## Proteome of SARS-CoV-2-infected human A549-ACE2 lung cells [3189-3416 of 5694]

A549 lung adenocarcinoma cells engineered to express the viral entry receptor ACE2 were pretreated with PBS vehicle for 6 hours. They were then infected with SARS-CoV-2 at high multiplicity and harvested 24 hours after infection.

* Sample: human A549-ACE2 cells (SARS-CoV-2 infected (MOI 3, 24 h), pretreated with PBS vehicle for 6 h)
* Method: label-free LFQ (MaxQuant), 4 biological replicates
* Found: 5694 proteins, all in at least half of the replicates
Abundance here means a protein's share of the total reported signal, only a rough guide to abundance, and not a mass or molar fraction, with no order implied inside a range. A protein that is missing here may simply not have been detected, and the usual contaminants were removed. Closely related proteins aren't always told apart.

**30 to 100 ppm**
* ABCG2
* ACBD6
* ADGRG2
* AKAP1
* AP3S1
* APAF1
* AQR
* ARFGEF1
* ARPIN
* ASCC3
* ATG16L1
* ATP5F1E/ATP5F1EP2
* ATRN
* BAD
* BCAR1
* BCKDHA
* BPHL
* C6orf120
* CAMSAP2
* CARMIL1
* CASP3
* CASP6
* CASP7
* CBX8
* CCDC25
* CCDC43
* CCDC93
* CD320
* CD55
* CDK2
* CDKN2AIP
* CLP1
* CMC1
* CMIP
* CORO7
* COX15
* CSRP2
* CST3
* CSTF2T
* CWF19L1
* DBT
* DCTN6
* DENND4C
* DHX57
* DOCK5
* DPAGT1
* EEA1
* EHBP1
* EIF2B4
* EIF2B5
* ELMO1
* EPS8
* ERCC6L
* ERGIC2
* ERI3
* EXOSC8
* FA2H
* FANCI
* FAR1
* FBLIM1
* FGFR1
* FIP1L1
* FKBP15
* FKBP8
* FXN
* GALNT1
* GCA
* GDE1
* GLA
* GLYR1
* GNL1
* GNL3L
* GON7
* GOPC
* GPHN
* GPN1
* GTPBP10
* HARS2
* HOOK3
* IQGAP3
* ITPRIP
* KIF13B
* KIF2A
* LANCL2
* LENG8
* LMAN2L
* LNPEP
* LRWD1
* LSM6
* LYRM7
* MALSU1
* MAN1B1
* MAP1S
* MAZ
* MDN1
* MIA3
* MIEN1
* MLLT10
* MOB4
* MRPL10
* MRPL11
* MRPL17
* MRPL20
* MRPL43
* MRRF
* MTCH1
* NAA25
* NARS2
* NCSTN
* NDUFAF3
* NDUFB1
* NDUFB4
* NDUFV2
* NEDD4L
* NELFA
* NLE1
* NME3
* NMES1
* NUDT19
* OCRL
* OPA3
* P3H1
* PACSIN3
* PCLAF
* PDCD2L
* PDZD8
* PEX11B
* PGM2
* PIK3C2A
* PLCB3
* PLPP2
* PLSCR1
* POLA2
* POLR1B
* PPAN
* PPIG
* PPP2CB
* PPP2R5E
* PPP3R1
* PRIM2
* PRORP
* PRPF3
* PRXL2A
* PTDSS2
* PTPN23
* PTTG1IP
* PUM1
* RAB34
* RAB8B
* RABL6
* RANBP6
* RBFOX2/RBFOX1
* RBM15
* RBM7
* RETSAT
* REXO2
* RIF1
* RNF113A
* RNF149
* RNF2
* RPRD1A
* RRAS2
* RRP1
* SAAL1
* SCFD2
* SDF2L1
* SEPTIN6
* SH3BP4
* SHARPIN
* SLAIN2
* SLC12A7
* SLC16A3
* SLC16A6
* SLC25A12
* SLC25A22
* SLC39A10
* SLMAP
* SMAD4
* SMARCA1
* SNTB2
* SNX17
* SPART
* STX12
* STX7
* SURF6
* SYF2
* SYNPO
* SYNPO2
* TAOK1
* TATDN1
* TBK1
* TCF25
* TDRKH
* TMED1
* TMEM160
* TMEM164
* TMEM30A
* TMEM59
* TMEM70
* TMUB2
* TNS1
* TOM1L1
* TOR1B
* TP53RK
* TPD52L1
* TRMT5
* TSEN34
* TSPAN4
* TTC9C
* TVP23B/TVP23C
* UBE3C
* UBE4B
* USP15
* UTP6
* VEZF1
* VPS33A
* VPS33B
* VPS53
* WASH2P/WASH3P/WASHC1
* WASHC3
* WDR33
* WDR36
* WDR6
* XIAP
* YME1L1
* YTHDC1
* ZFPL1
* ZMAT2